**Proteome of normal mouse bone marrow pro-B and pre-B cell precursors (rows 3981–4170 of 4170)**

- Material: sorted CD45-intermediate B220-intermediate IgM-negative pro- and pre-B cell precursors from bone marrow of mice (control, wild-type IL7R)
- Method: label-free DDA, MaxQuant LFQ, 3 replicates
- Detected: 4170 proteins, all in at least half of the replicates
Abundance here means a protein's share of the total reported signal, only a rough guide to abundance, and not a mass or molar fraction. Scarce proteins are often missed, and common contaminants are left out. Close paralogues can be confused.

Dhx34 (Probable ATP-dependent RNA helicase DHX34): 4.3 ppm; Pde3b (cGMP-inhibited 3',5'-cyclic phosphodiesterase 3B): 4.3 ppm; Bub1b (Mitotic checkpoint serine/threonine-protein kinase BUB1 beta): 4.3 ppm; Nxn (Nucleoredoxin): 4.3 ppm; Sdhaf2 (Succinate dehydrogenase assembly factor 2, mitochondrial): 4.3 ppm; Ddx49 (Probable ATP-dependent RNA helicase DDX49): 4.3 ppm; R3hcc1 (R3H and coiled-coil domain-containing protein 1): 4.3 ppm; Arf2 (ADP-ribosylation factor 2): 4.2 ppm; Edaradd (Ectodysplasin-A receptor-associated adapter protein): 4.2 ppm; Maf1 (Repressor of RNA polymerase III transcription MAF1 homolog): 4.2 ppm; Nemp1 (Nuclear envelope integral membrane protein 1): 4.2 ppm; Dhrs7b (Dehydrogenase/reductase SDR family member 7B): 4.2 ppm; Ptpn23 (Tyrosine-protein phosphatase non-receptor type 23): 4.2 ppm; Foxred1 (FAD-dependent oxidoreductase domain-containing protein 1): 4.2 ppm; Inpp5k (Inositol polyphosphate 5-phosphatase K): 4.2 ppm.
Stxbp1 (Syntaxin-binding protein 1): 4.2 ppm; Terf1 (Telomeric repeat-binding factor 1): 4.1 ppm; Lgals8 (Galectin-8): 4.1 ppm; Ttyh3 (Protein tweety homolog 3): 4.1 ppm; Armh3 (Armadillo-like helical domain-containing protein 3): 4.1 ppm; Hus1 (Checkpoint protein HUS1): 4.1 ppm; Ppp2r2d (Serine/threonine-protein phosphatase 2A 55 kDa regulatory subunit B delta isoform): 4 ppm; Cdan1 (Codanin-1): 4 ppm; Prkar2b (cAMP-dependent protein kinase type II-beta regulatory subunit): 4 ppm; Znf48 (Zinc finger protein 48): 4 ppm; Spen (Msx2-interacting protein): 4 ppm; Psd4 (PH and SEC7 domain-containing protein 4): 3.9 ppm; Gnaq (Guanine nucleotide-binding protein G(q) subunit alpha): 3.9 ppm; Mzt2 (Mitotic-spindle organizing protein 2): 3.9 ppm; Cnot7 (CCR4-NOT transcription complex subunit 7): 3.9 ppm.
Mnd1 (Meiotic nuclear division protein 1 homolog): 3.9 ppm; Tipin (TIMELESS-interacting protein): 3.9 ppm; Cul4a (Cullin-4A): 3.9 ppm; Tfb1m (Dimethyladenosine transferase 1, mitochondrial): 3.9 ppm; Sec24a (Protein transport protein Sec24A): 3.9 ppm; Bet1 (BET1 homolog): 3.8 ppm; Coro2a (Coronin-2A): 3.8 ppm; Mtmr9 (Myotubularin-related protein 9): 3.8 ppm; Grap2 (GRB2-related adaptor protein 2): 3.8 ppm; Cit (Citron Rho-interacting kinase): 3.8 ppm; Pop4 (Ribonuclease P protein subunit p29): 3.8 ppm; Mafk (Transcription factor MafK): 3.8 ppm; Rab24 (Ras-related protein Rab-24): 3.8 ppm; Map3k7 (Mitogen-activated protein kinase kinase kinase 7): 3.8 ppm; Setd7 (Histone-lysine N-methyltransferase SETD7): 3.8 ppm.
Dcxr (L-xylulose reductase): 3.8 ppm; Hycc1 (Hyccin): 3.8 ppm; Dennd4b (DENN domain-containing protein 4B): 3.8 ppm; Parl (Presenilin-associated rhomboid-like protein, mitochondrial): 3.7 ppm; Ercc3 (General transcription and DNA repair factor IIH helicase/translocase subunit XPB): 3.7 ppm; Trappc13 (Trafficking protein particle complex subunit 13): 3.7 ppm; Pcyox1l (Prenylcysteine oxidase 1-like): 3.7 ppm; Lias (Lipoyl synthase, mitochondrial): 3.7 ppm; Dph2 (2-(3-amino-3-carboxypropyl)histidine synthase subunit 2): 3.7 ppm; Oxa1l (Mitochondrial inner membrane protein OXA1L): 3.6 ppm; Tceanc2 (Transcription elongation factor A N-terminal and central domain-containing protein 2): 3.6 ppm; Rdh14 (Retinol dehydrogenase 14): 3.6 ppm; Ralgps2 (Ras-specific guanine nucleotide-releasing factor RalGPS2): 3.6 ppm; Lck (Proto-oncogene tyrosine-protein kinase LCK): 3.6 ppm; Wdr11 (WD repeat-containing protein 11): 3.5 ppm.
Ergic2 (Endoplasmic reticulum-Golgi intermediate compartment protein 2): 3.5 ppm; Mrtfa (Myocardin-related transcription factor A): 3.5 ppm; Cybb (NADPH oxidase 2): 3.5 ppm; Agfg2 (Arf-GAP domain and FG repeat-containing protein 2): 3.5 ppm; Cyp4f3 (Cytochrome P450 4F3): 3.5 ppm; Ttc17 (Tetratricopeptide repeat protein 17): 3.5 ppm; Rabgef1 (Rab5 GDP/GTP exchange factor): 3.5 ppm; Fancd2 (Fanconi anemia group D2 protein homolog): 3.5 ppm; Arhgef18 (Rho guanine nucleotide exchange factor 18): 3.5 ppm; Osbpl2 (Oxysterol-binding protein-related protein 2): 3.4 ppm; Ppcs (Phosphopantothenate--cysteine ligase): 3.4 ppm; Cradd (Death domain-containing protein CRADD): 3.4 ppm; Cep120 (Centrosomal protein of 120 kDa): 3.4 ppm; Gbp5 (Guanylate-binding protein 5): 3.4 ppm; Ttc7a (Tetratricopeptide repeat protein 7A): 3.4 ppm.
Erlin1 (Erlin-1): 3.4 ppm; Cep41 (Centrosomal protein of 41 kDa): 3.3 ppm; Sun1 (SUN domain-containing protein 1): 3.3 ppm; Nuf2 (Kinetochore protein Nuf2): 3.3 ppm; Cobll1 (Cordon-bleu protein-like 1): 3.3 ppm; Eif2ak3 (Eukaryotic translation initiation factor 2-alpha kinase 3): 3.3 ppm; Ccdc9 (Coiled-coil domain-containing protein 9): 3.3 ppm; Oxnad1 (Oxidoreductase NAD-binding domain-containing protein 1): 3.3 ppm; Malt1 (Mucosa-associated lymphoid tissue lymphoma translocation protein 1 homolog): 3.3 ppm; Commd10 (COMM domain-containing protein 10): 3.3 ppm; Sema4d (Semaphorin-4D): 3.3 ppm; Nfatc3 (Nuclear factor of activated T-cells, cytoplasmic 3): 3.3 ppm; Fastkd5 (FAST kinase domain-containing protein 5, mitochondrial): 3.2 ppm; B3GNT2 (N-acetyllactosaminide beta-1,3-N-acetylglucosaminyltransferase 2): 3.2 ppm; Homer3 (Homer protein homolog 3): 3.2 ppm.
Aldh4a1 (Delta-1-pyrroline-5-carboxylate dehydrogenase, mitochondrial): 3.2 ppm; Flnb (Filamin-B): 3.2 ppm; Vars2 (Valine--tRNA ligase, mitochondrial): 3.2 ppm; Gemin2 (Gem-associated protein 2): 3.2 ppm; Wee1 (Wee1-like protein kinase): 3.1 ppm; Vps51 (Vacuolar protein sorting-associated protein 51 homolog): 3.1 ppm; Rasal1 (RasGAP-activating-like protein 1): 3.1 ppm; Mtmr6 (Phosphatidylinositol-3,5-bisphosphate 3-phosphatase MTMR6): 3.1 ppm; Irak3 (Interleukin-1 receptor-associated kinase 3): 3.1 ppm; Klra1 (T-cell surface glycoprotein YE1/48): 3.1 ppm; Alg10b (Dol-P-Glc:Glc(2)Man(9)GlcNAc(2)-PP-Dol alpha-1,2-glucosyltransferase): 3 ppm; Pbxip1 (Pre-B-cell leukemia transcription factor-interacting protein 1): 3 ppm; Trappc5 (Trafficking protein particle complex subunit 5): 3 ppm; Slc7a6os (Probable RNA polymerase II nuclear localization protein SLC7A6OS): 2.9 ppm; Atr (Serine/threonine-protein kinase ATR): 2.9 ppm.
Fbxo7 (F-box only protein 7): 2.9 ppm; Slmap (Sarcolemmal membrane-associated protein): 2.9 ppm; Msl3 (MSL complex subunit 3): 2.9 ppm; Rxrb/Rxra (Retinoic acid receptor RXR-beta): 2.9 ppm; Ptp4a3 (Protein tyrosine phosphatase type IVA 3): 2.8 ppm; Cenpn (Centromere protein N): 2.8 ppm; Smad5/Smad1 (Mothers against decapentaplegic homolog 5): 2.8 ppm; Slc28a2 (Sodium/nucleoside cotransporter 2): 2.8 ppm; Trim12a (Tripartite motif-containing protein 12A): 2.8 ppm; Pdlim2 (PDZ and LIM domain protein 2): 2.8 ppm; Q5XFZ0 (UPF0711 protein C18orf21 homolog): 2.8 ppm; Ccdc134 (Coiled-coil domain-containing protein 134): 2.8 ppm; Lclat1 (Lysocardiolipin acyltransferase 1): 2.7 ppm; Rusf1 (RUS family member 1): 2.7 ppm; Hltf (Helicase-like transcription factor): 2.7 ppm.
Cyb5r4 (Cytochrome b5 reductase 4): 2.7 ppm; Gle1 (mRNA export factor GLE1): 2.6 ppm; Nfkbib (NF-kappa-B inhibitor beta): 2.6 ppm; Ccny (Cyclin-Y): 2.6 ppm; Edem3 (ER degradation-enhancing alpha-mannosidase-like protein 3): 2.6 ppm; Fam91a1 (Protein FAM91A1): 2.6 ppm; Repin1 (DNA-binding protein REPIN1): 2.6 ppm; Cab39l (Calcium-binding protein 39-like): 2.6 ppm; Mars2 (Methionine--tRNA ligase, mitochondrial): 2.5 ppm; Elp6 (Elongator complex protein 6): 2.5 ppm; Zscan21 (Zinc finger and SCAN domain-containing protein 21): 2.5 ppm; Ttf1 (Transcription termination factor 1): 2.5 ppm; Clspn (Claspin): 2.5 ppm; Itgb1bp1 (Integrin beta-1-binding protein 1): 2.5 ppm; Soat1 (Sterol O-acyltransferase 1): 2.5 ppm.
Rab32 (Ras-related protein Rab-32): 2.4 ppm; Paxx (Protein PAXX): 2.4 ppm; Zbtb33 (Transcriptional regulator Kaiso): 2.4 ppm; Jarid2 (Protein Jumonji): 2.4 ppm; Arfrp1 (ADP-ribosylation factor-related protein 1): 2.3 ppm; Coq3 (Ubiquinone biosynthesis O-methyltransferase, mitochondrial): 2.3 ppm; Rbm12b2/Rbm12b1 (RNA-binding protein 12B-B): 2.3 ppm; Dph1 (2-(3-amino-3-carboxypropyl)histidine synthase subunit 1): 2.3 ppm; Oip5 (Protein Mis18-beta): 2.3 ppm; Gtf2h1 (General transcription factor IIH subunit 1): 2.3 ppm; Usp11 (Ubiquitin carboxyl-terminal hydrolase 11): 2.3 ppm; Telo2 (Telomere length regulation protein TEL2 homolog): 2.2 ppm; Pot1 (Protection of telomeres protein 1): 2.2 ppm; Slc25a24 (Mitochondrial adenyl nucleotide antiporter SLC25A24): 2.2 ppm; Cbx2 (Chromobox protein homolog 2): 2.2 ppm.
Epc2 (Enhancer of polycomb homolog 2): 2.2 ppm; Ccnl1 (Cyclin-L1): 2.2 ppm; Vps37b (Vacuolar protein sorting-associated protein 37B): 2.1 ppm; Pus7l (Pseudouridylate synthase PUS7L): 2.1 ppm; Btbd1 (BTB/POZ domain-containing protein 1): 2.1 ppm; Niban2 (Protein Niban 2): 2.1 ppm; Dna2 (DNA replication ATP-dependent helicase/nuclease DNA2): 2.1 ppm; Trim11 (E3 ubiquitin-protein ligase TRIM11): 2.1 ppm; Zng1 (Zinc-regulated GTPase metalloprotein activator 1): 2.1 ppm; Cmc1 (COX assembly mitochondrial protein homolog): 2 ppm; Tmc6 (Transmembrane channel-like protein 6): 2 ppm; Fn3krp (Ketosamine-3-kinase): 2 ppm; Cenpx (Centromere protein X): 2 ppm; Hacl1 (2-hydroxyacyl-CoA lyase 1): 1.9 ppm; Elmo2 (Engulfment and cell motility protein 2): 1.9 ppm.
Nkiras2 (NF-kappa-B inhibitor-interacting Ras-like protein 2): 1.9 ppm; Tgfbr2 (TGF-beta receptor type-2): 1.9 ppm; Sgf29 (SAGA-associated factor 29): 1.9 ppm; Prmt9 (Protein arginine N-methyltransferase 9): 1.9 ppm; E2f4 (Transcription factor E2F4): 1.8 ppm; Kmt5a (N-lysine methyltransferase KMT5A): 1.8 ppm; Entpd5 (Ectonucleoside triphosphate diphosphohydrolase 5): 1.8 ppm; Med22 (Mediator of RNA polymerase II transcription subunit 22): 1.7 ppm; Dnajb4 (DnaJ homolog subfamily B member 4): 1.6 ppm; Panx1 (Pannexin-1): 1.6 ppm; Samd9l (Sterile alpha motif domain-containing protein 9-like): 1.6 ppm; Padi2 (Protein-arginine deiminase type-2): 1.5 ppm; Nfx1 (Transcriptional repressor NF-X1): 1.5 ppm; Fuca1 (Tissue alpha-L-fucosidase): 1.5 ppm; Trim16 (Tripartite motif-containing protein 16): 1.4 ppm.
Slc12a9 (Solute carrier family 12 member 9): 1.3 ppm; Gatad1 (GATA zinc finger domain-containing protein 1): 1.2 ppm; Tmed1 (Transmembrane emp24 domain-containing protein 1): 1.2 ppm; Gtpbp10 (GTP-binding protein 10): 1.1 ppm; Ireb2 (Iron-responsive element-binding protein 2): 1.1 ppm; Kmt2c (Histone-lysine N-methyltransferase 2C): 0.91 ppm; Kcmf1 (E3 ubiquitin-protein ligase KCMF1): 0.85 ppm; Fdx2 (Ferredoxin-2, mitochondrial): 0.79 ppm; Mtm1 (Myotubularin): 0.75 ppm; Yrdc (Threonylcarbamoyl-AMP synthase): 0.62 ppm.